**Sus scrofa MPZL2 (Myelin protein zero like 2)**

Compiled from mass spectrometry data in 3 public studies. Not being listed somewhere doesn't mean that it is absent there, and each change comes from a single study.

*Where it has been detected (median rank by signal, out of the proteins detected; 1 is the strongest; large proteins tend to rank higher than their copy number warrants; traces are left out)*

• IPEC-J2 cells; #1300 of 2000 (1 study)
• stomach fundus; #1400 of 2400 (1 study)
• pancreatic ductal organoids; #4500 of 8300 (1 study)